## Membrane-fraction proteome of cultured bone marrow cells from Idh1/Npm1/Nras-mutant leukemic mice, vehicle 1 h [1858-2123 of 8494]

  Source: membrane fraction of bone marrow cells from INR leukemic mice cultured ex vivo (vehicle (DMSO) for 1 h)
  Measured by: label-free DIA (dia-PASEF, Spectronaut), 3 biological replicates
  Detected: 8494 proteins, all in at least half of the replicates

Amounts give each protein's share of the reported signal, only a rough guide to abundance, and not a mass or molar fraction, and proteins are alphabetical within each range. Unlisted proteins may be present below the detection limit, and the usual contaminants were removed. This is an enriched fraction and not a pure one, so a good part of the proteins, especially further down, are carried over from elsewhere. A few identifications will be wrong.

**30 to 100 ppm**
AP2-associated protein kinase 1 (Aak1); ATP-binding cassette sub-family C member 4 (Abcc4); ATP-binding cassette sub-family D member 2 (Abcd2); ATP-binding cassette sub-family D member 3 (Abcd3); Abl interactor 1 (Abi1); Angiotensin-converting enzyme (Ace); Alcohol dehydrogenase class-3 (Adh5); Proteasomal ubiquitin receptor ADRM1 (Adrm1); Adenylosuccinate synthetase isozyme 1 (Adss1); Activator of 90 kDa heat shock protein ATPase homolog 1 (Ahsa1).
Aminoacyl tRNA synthase complex-interacting multifunctional protein 1 (Aimp1); CD166 antigen (Alcam); Dolichyl pyrophosphate Glc1Man9GlcNAc2 alpha-1,3-glucosyltransferase (Alg8); Ankyrin repeat domain-containing protein 27 (Ankrd27); Anoctamin-6 (Ano6); Adenine nucleotide translocase lysine N-methyltransferase (Antkmt); AP-1 complex subunit sigma-2 (Ap1s2); AP-3 complex subunit sigma-1 (Ap3s1); Rho GTPase-activating protein 1 (Arhgap1); Actin-related protein 2/3 complex subunit 5-like protein (Arpc5l).
Beta-arrestin-2 (Arrb2); Methylglutaconyl-CoA hydratase, mitochondrial (Auh); Aurora kinase A (Aurka); N-acetyllactosaminide beta-1,3-N-acetylglucosaminyltransferase 2 (B3GNT2); BRD4-interacting chromatin-remodeling complex-associated protein (Bicra); BH3-interacting domain death agonist (Bid); Bleomycin hydrolase (Blmh); Biogenesis of lysosome-related organelles complex 1 subunit 5 (Bloc1s5); Transcription factor BTF3 (Btf3); eIF5-mimic protein 1 (Bzw2).
Calcyclin-binding protein (Cacybp); Calcium homeostasis modulator protein 2 (Calhm2); Calpain-1 catalytic subunit (Capn1); E3 ubiquitin-protein ligase CBL (Cbl); Chromobox protein homolog 5 (Cbx5); Cell cycle and apoptosis regulator protein 2 (Ccar2); Coiled-coil domain-containing protein 134 (Ccdc134); Coiled-coil domain-containing protein 22 (Ccdc22); Coiled-coil domain-containing protein 93 (Ccdc93); C-C motif chemokine 9 (Ccl9).
CUGBP Elav-like family member 1 (Celf1); Centrosomal protein of 152 kDa (Cep152); Coiled-coil-helix-coiled-coil-helix domain-containing protein 2 (Chchd2); Charged multivesicular body protein 1B1 (Chmp1b1); CCR4-NOT transcription complex subunit 1 (Cnot1); COMM domain-containing protein 10 (Commd10); Cytochrome c oxidase copper chaperone (Cox17); Cleavage and polyadenylation specificity factor subunit 1 (Cpsf1); Cleavage and polyadenylation specificity factor subunit 3 (Cpsf3); Cleavage and polyadenylation specificity factor subunit 6 (Cpsf6).
Cleavage and polyadenylation specificity factor subunit 7 (Cpsf7); Histone lysine acetyltransferase CREBBP (Crebbp); Cysteine-rich protein 1 (Crip1); Cytokine receptor-like factor 2 (Crlf2); Casein kinase II subunit alpha (Csnk2a1); Cleavage stimulation factor subunit 1 (Cstf1); Cleavage stimulation factor subunit 3 (Cstf3); Cytoplasmic FMR1-interacting protein 2 (Cyfip2); Leukotriene-B4 omega-hydroxylase 3 (Cyp4f14); Lipoamide acyltransferase component of branched-chain alpha-keto acid dehydrogenase complex, mitochondrial (Dbt).
DNA damage-binding protein 1 (Ddb1); Diablo IAP-binding mitochondrial protein (Diablo); DnaJ homolog subfamily A member 1 (Dnaja1); Dedicator of cytokinesis protein 8 (Dock8); Proteasome adapter and scaffold protein ECM29 (Ecpas); Endothelial differentiation-related factor 1 (Edf1); Eukaryotic translation initiation factor 2 subunit 2 (Eif2s2); Eukaryotic translation initiation factor 3 subunit D (Eif3d); Eukaryotic translation initiation factor 3 subunit G (Eif3g); Eukaryotic translation initiation factor 3 subunit H (Eif3h).
Eukaryotic translation initiation factor 3 subunit I (Eif3i); Eukaryotic translation initiation factor 4 gamma 2 (Eif4g2); Eukaryotic translation initiation factor 5 (Eif5); Transcription and mRNA export factor ENY2 (Eny2); Band 4.1-like protein 3 (Epb41l3); Ephrin type-A receptor 2 (Epha2); Coagulation factor X (F10); Oxaloacetate tautomerase Fahd2a, mitochondrial (Fahd2a); Protein FAM177A1 (Fam177a1); Protein FAM3C (Fam3c).
Phenylalanine--tRNA ligase beta subunit (Farsb); Fructose-1,6-bisphosphatase 1 (Fbp1); Pre-mRNA 3'-end-processing factor FIP1 (Fip1l1); Protein FRG1 (Frg1); Large ribosomal subunit protein mL64 (Gadd45gip1); N-acetylgalactosaminyltransferase 7 (Galnt7); Transcriptional repressor p66 alpha (Gatad2a); ATPase GET3 (Get3); Glioma pathogenesis-related protein 1 (Glipr1); Glutaredoxin-1 (Glrx).
Cytokine-like nuclear factor N-PAC (Glyr1); Guanine nucleotide-binding protein subunit alpha-15 (Gna15); Vesicle transport protein GOT1B (Golt1b); Gasdermin-D (Gsdmd); Eukaryotic peptide chain release factor GTP-binding subunit ERF3A (Gspt1); Glutathione S-transferase P 1 (Gstp1); GTP-binding protein 4 (Gtpbp4); H-2 class I histocompatibility antigen, Q7 alpha chain (H2-Q7); Histidine--tRNA ligase, cytoplasmic (Hars1); Histone deacetylase 2 (Hdac2).
Intercellular adhesion molecule 2 (Icam2); Interferon-induced transmembrane protein 2 (Ifitm2); Interferon gamma receptor 1 (Ifngr1); Cytokine receptor common subunit gamma (Il2rg); Interleukin-3 receptor subunit alpha (Il3ra); Inositol monophosphatase 1 (Impa1); Importin-5 (Ipo5); Interferon regulatory factor 2-binding protein 2 (Irf2bp2); Iron-sulfur cluster assembly enzyme ISCU (Iscu); Integrin alpha-6 (Itga6).
Importin subunit alpha-4 (Kpna3); Leucine--tRNA ligase, cytoplasmic (Lars1); Probable leucine--tRNA ligase, mitochondrial (Lars2); Inner nuclear membrane protein Man1 (Lemd3); Leucine-rich repeat flightless-interacting protein 1 (Lrrfip1); Protein LSM14 homolog A (Lsm14a); Luc7-like protein 3 (Luc7l3); ADP-ribose glycohydrolase MACROD1 (Macrod1); Mitogen-activated protein kinase 14 (Mapk14); E3 ubiquitin-protein ligase MARCHF5 (Marchf5).
Methylcrotonoyl-CoA carboxylase beta chain, mitochondrial (Mccc2); Calcium uniporter protein, mitochondrial (Mcu); Multiple inositol polyphosphate phosphatase 1 (Minpp1); Corrinoid adenosyltransferase MMAB (Mmab); Molybdenum cofactor biosynthesis protein 1 (Mocs1); Large ribosomal subunit protein bL17m (Mrpl17); Large ribosomal subunit protein uL22m (Mrpl22); Large ribosomal subunit protein uL24m (Mrpl24); Large ribosomal subunit protein mL40 (Mrpl40); Large ribosomal subunit protein mL41 (Mrpl41).
Large ribosomal subunit protein mL62 (Mrpl58); Small ribosomal subunit protein mS25 (Mrps25); Small ribosomal subunit protein mS27 (Mrps27); Small ribosomal subunit protein bS1m (Mrps28); Small ribosomal subunit protein mS31 (Mrps31); Small ribosomal subunit protein mS35 (Mrps35); Small ribosomal subunit protein uS7m (Mrps7); mRNA turnover protein 4 homolog (Mrto4); Metastasis-associated protein MTA3 (Mta3); Mitochondrial carrier homolog 1 (Mtch1).
Poly(A) RNA polymerase, mitochondrial (Mtpap); E3 ubiquitin-protein ligase MYCBP2 (Mycbp2); MYG1 exonuclease (Myg1); Unconventional myosin-XVIIIa (Myo18a); Nuclear cap-binding protein subunit 1 (Ncbp1); NADH dehydrogenase [ubiquinone] 1 beta subcomplex subunit 8, mitochondrial (Ndufb8); NADH dehydrogenase [ubiquinone] iron-sulfur protein 4, mitochondrial (Ndufs4); NADH dehydrogenase [ubiquinone] flavoprotein 3, mitochondrial (Ndufv3); Adaptin ear-binding coat-associated protein 2 (Necap2); Tudor-interacting repair regulator protein (Nudt16l1).
Nuclear pore complex protein Nup107 (Nup107); Nuclear pore complex protein Nup160 (Nup160); Nuclear pore complex protein Nup50 (Nup50); Oxysterol-binding protein-related protein 9 (Osbpl9); P2X purinoceptor 7 (P2rx7); Platelet-activating factor acetylhydrolase IB subunit beta (Pafah1b1); Platelet-activating factor acetylhydrolase 2, cytoplasmic (Pafah2); Phosphoprotein associated with glycosphingolipid-enriched microdomains 1 (Pag1); Pre-B-cell leukemia transcription factor-interacting protein 1 (Pbxip1); Programmed cell death protein 6 (Pdcd6).
PDZ and LIM domain protein 5 (Pdlim5); Sister chromatid cohesion protein PDS5 homolog B (Pds5b); Pyridoxal-dependent decarboxylase domain-containing protein 1 (Pdxdc1); CDP-diacylglycerol--glycerol-3-phosphate 3-phosphatidyltransferase, mitochondrial (Pgs1); PHD finger-like domain-containing protein 5A (Phf5a); Paired immunoglobulin-like type 2 receptor beta-2 (Pilrb2); Phosphatidylinositol 4-phosphate 5-kinase type-1 alpha (Pip5k1a); Phosphatidylserine decarboxylase proenzyme, mitochondrial (Pisd); Urokinase plasminogen activator surface receptor (Plaur); 1-phosphatidylinositol 4,5-bisphosphate phosphodiesterase gamma-2 (Plcg2).
Peptidyl-prolyl cis-trans isomerase F, mitochondrial (Ppif); Protein phosphatase 3 catalytic subunit alpha (Ppp3ca); PRA1 family protein 2 (Praf2); Prolyl endopeptidase (Prep); U4/U6 small nuclear ribonucleoprotein Prp31 (Prpf31); Ribose-phosphate pyrophosphokinase 1 (Prps1); PC4 and SFRS1-interacting protein (Psip1); 26S proteasome regulatory subunit 7 (Psmc2); 26S proteasome non-ATPase regulatory subunit 3 (Psmd3); 26S proteasome non-ATPase regulatory subunit 4 (Psmd4).
Receptor-type tyrosine-protein phosphatase alpha (Ptpra); Pituitary tumor-transforming gene 1 protein-interacting protein (Pttg1ip); Transcriptional activator protein Pur-alpha (Pura); Protein C19orf12 homolog (Q8WUR0); Glutaminyl-peptide cyclotransferase-like protein (Qpctl); Ras-related protein Rab-9A (Rab9a); Probable arginine--tRNA ligase, mitochondrial (Rars2); RAS protein activator like-3 (Rasal3); Reticulocalbin-1 (Rcn1); Retinol dehydrogenase 10 (Rdh10).
Regulator of G-protein signaling 19 (Rgs19); Ribonuclease T2-A (Rnaset2a/Rnaset2b); Replication protein A 70 kDa DNA-binding subunit (Rpa1); Ribose-5-phosphate isomerase (Rpia); Active regulator of SIRT1 (Rps19bp1); Ras-related protein R-Ras (Rras); RUN and FYVE domain-containing protein 1 (Rufy1); Lysosome membrane protein 2 (Scarb2); Stearoyl-CoA desaturase 2 (Scd2); Retinoid-inducible serine carboxypeptidase (Scpep1).
SCY1-like protein 2 (Scyl2); Vesicle-trafficking protein SEC22a (Sec22a); Protein transport protein Sec23A (Sec23a); Methanethiol oxidase (Selenbp1); Selenoprotein K (Selenok); L-selectin (Sell); Semaphorin-4A (Sema4a); Septin-6 (Septin6); Sideroflexin-2 (Sfxn2); Phosphatidylcholine:ceramide cholinephosphotransferase 1 (Sgms1).
Suppressor of IKBKE 1 (Sike1); NAD-dependent protein deacetylase sirtuin-2 (Sirt2); Src kinase-associated phosphoprotein 2 (Skap2); Superkiller complex protein 3 (Skic3); Y+L amino acid transporter 2 (Slc7a6); STE20-like serine/threonine-protein kinase (Slk); Mothers against decapentaplegic homolog 1 (Smad1); Structural maintenance of chromosomes protein 3 (Smc3); Structural maintenance of chromosomes protein 4 (Smc4); Structural maintenance of chromosomes flexible hinge domain-containing protein 1 (Smchd1).
Sphingomyelin phosphodiesterase 2 (Smpd2); Sphingomyelin phosphodiesterase 4 (Smpd4); Synaptosomal-associated protein 29 (Snap29); U5 small nuclear ribonucleoprotein 40 kDa protein (Snrnp40); Signal peptide peptidase-like 2A (Sppl2a); Polyprenal reductase (Srd5a3); Serine/arginine repetitive matrix protein 1 (Srrm1); Serine/arginine-rich splicing factor 10 (Srsf10); Serine/threonine-protein kinase 26 (Stk26); Serine-threonine kinase receptor-associated protein (Strap).
Striatin (Strn); Striatin-4 (Strn4); Syntaxin-binding protein 3 (Stxbp3); Small ubiquitin-related modifier 2 (Sumo2); ATP-dependent RNA helicase SUPV3L1, mitochondrial (Supv3l1); Translational activator of cytochrome c oxidase 1 (Taco1); Transport and Golgi organization 2 homolog (Tango2); Tubulin-folding cofactor B (Tbcb); Thromboxane-A synthase (Tbxas1); Testis-expressed protein 264 homolog (Tex264).
THO complex subunit 1 (Thoc1); Mitochondrial import inner membrane translocase subunit Tim10 B (Timm10b); Mitochondrial import inner membrane translocase subunit Tim22 (Timm22); Mitochondrial import inner membrane translocase subunit Tim29 (Timm29); Transmembrane emp24 domain-containing protein 1 (Tmed1); Cell cycle control protein 50A (Tmem30a); Tropomodulin-3 (Tmod3); Thioredoxin-related transmembrane protein 2 (Tmx2); DNA topoisomerase 2-binding protein 1 (Topbp1); Trafficking protein particle complex subunit 3 (Trappc3).
Tripartite motif-containing protein 14 (Trim14); Twinfilin-2 (Twf2); Thioredoxin reductase 2, mitochondrial (Txnrd2); Ubiquitin-like modifier-activating enzyme 7 (Uba7); NEDD8-conjugating enzyme Ubc12 (Ube2m); Ubiquitin conjugation factor E4 B (Ube4b); Cytochrome b-c1 complex subunit 10 (Uqcr11); Vesicle transport protein USE1 (Use1); Ubiquitin carboxyl-terminal hydrolase 25 (Usp25); Ubiquitin carboxyl-terminal hydrolase 5 (Usp5).
Proto-oncogene vav (Vav1); Vacuolar protein sorting-associated protein VTA1 homolog (Vta1); WW domain-binding protein 11 (Wbp11); WD repeat-containing protein 74 (Wdr74); Palmitoyltransferase ZDHHC13 (Zdhhc13); Palmitoyltransferase ZDHHC20 (Zdhhc20).